# FHOD1, Uncharacterized protein in Gallus gallus

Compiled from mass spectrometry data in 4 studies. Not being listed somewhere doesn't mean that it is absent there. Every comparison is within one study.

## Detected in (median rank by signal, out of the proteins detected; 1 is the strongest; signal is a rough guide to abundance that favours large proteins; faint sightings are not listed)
* embryonic fibroblasts — rank 1600 of 2300 (1 study)
* bursa of Fabricius (Gallus gallus with Reticuloendotheliosis virus) — rank 3000 of 5600 (1 study)
* DT40 cells — rank 4000 of 6100 (1 study)

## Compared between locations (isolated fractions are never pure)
* migrasomes (collagen) vs cell body, in Gallus gallus embryo cells: 1.8-fold lower (n=3)
* migrasomes (trypsin) vs cell body, in Gallus gallus embryo cells: 1.9-fold lower (n=2)